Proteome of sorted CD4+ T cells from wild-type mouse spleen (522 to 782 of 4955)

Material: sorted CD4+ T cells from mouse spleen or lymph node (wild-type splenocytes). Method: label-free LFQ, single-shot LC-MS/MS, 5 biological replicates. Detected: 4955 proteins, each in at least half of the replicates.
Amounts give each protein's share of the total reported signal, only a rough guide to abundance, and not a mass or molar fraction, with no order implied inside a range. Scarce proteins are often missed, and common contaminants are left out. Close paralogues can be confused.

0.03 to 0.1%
Acly; Add1; Ahsa1; Aldh2; Arhgap1; Atp1a1; Atp5f1d; Bub3; Canx; Cat; Cbx1; Ccar1; Celf2; Chil3; Cnbp; Copa; Copg1; Csk; Cyfip2.
Dazap1; Ddx6; Dnaja1; Dnaja2; Dpp3; Echs1; Eci1; Eea1; Eif3m; Etfb; Evl; Fkbp1a; Fus; Fyb1; G3bp1; G6pdx; Gdi1; Git2; Glo1.
Gmfg; Got1; H1-0; H1-3; H2-D1; Hint1; Hpcal1; Hprt1; Impdh2; Ipo5; Ivd; Kars1; Kpna4; Lck; Lcp2; Lypla2; Magoh/Magohb; Mbnl1; Mcm2.
Me2; Mri1; Mtap; Mtpn; Naca; Nasp; Ndufs1; Nsf; Nsfl1c; Nudc; Nudt21; Nup93; Nup98; Ostf1; Otub1; Oxct1; Pafah1b1; Paics; Parp1.
Pcna; Pdcd4; Pdha1; Pfkp; Pgls; Pgm2; Ppa1; Ppid; Prpf40a; Psmd1; Psmd3; Ptges3; Pyhin1/Ifi214; Ranbp1; Rap1b; Raver1; Rbm39; Rbmxl1; Rpl13a.
Rpl18; Rpl21; Rpl27; Rpl27a; Rpl35; Rpl37a; Rprd1b; Rps14; Rps15a; Rps17; Rps6; S100a8; Sae1; Sarnp; Sf1; Shmt2; Skic8; Slc25a12; Slc25a3.
Slfn1; Smarca5; Snrnp70; Snrpd1; Snrpd3; Snrpe; Tcea1; Tmpo; Tpm4; Ube2d3; Ube2v1; Ubtf; Vdac1; Vdac2.

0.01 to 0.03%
Acads; Acot9/Acot10; Actl6a; Aldh18a1; Arhgap4; Arid1a; Atox1; Atp5pb; Atp5pd; Atp6v1a; Baz1b; Bcat2; Bclaf1; Blmh; Btf3; Bzw1; Ca2; Casp8; Cbx5; Ccar2; Cd5; Cdc37; Chordc1; Cmas; Cmpk1.
Cops4; Cpne1; Cpsf6; Csnk2a1; Csrp1; Ctbp1; Ctsb; Cyb5a; Dnpep; Dynll2; Eed; Eif1/Eif1b; Eif4b; Elob; Erap1; Erp44; Farsb; Fh; Fkbp3; Flnb; Gbp9; Glrx; Gmps; Hsf1; Hsph1.
Hyou1; Ikzf1; Inpp5d; Ipo7; Itgb2; Ldhb; Lpxn; Lrpprc; Lsm2; Mat2a; Mcm4; Mrm1; Mta2; Mtrex; Mtx2; Nap1l4; Ncbp1; Nckap1l; Nfkb1; Nsun2; Nup205; Nutf2; Ola1; Pdlim1; Pfkl.
Pgm1; Phb2; Pitpna; Polr2a; Ppp2r2a; Ppp6r1; Prkcsh; Psmc1; Psmc2; Psmc3; Psmc5; Psmd12; Ptpn11; Qars1; Rab11b; Rars1; Rbm8a; Rpa1; Rpl17; Rpl28; Rpl31; Rpn1; Rps21; Rps24; Rps25.
RTRAF; S100a9; Safb; Scp2; Sec31a; Serbp1; Skp1; Snrpg; Snx2; Sp110; Stk24; Strap; Strn; Sucla2; Suclg1; Sun2; Syncrip; Tap2; Tapbp; Tcerg1; Tmod3; Trmt112; Ttll12; Txnl1; Uba7.
Ube2l3; Upf1; Uqcrb; Usp9x; Vav1; Vps29; Wdr82; Xrn2.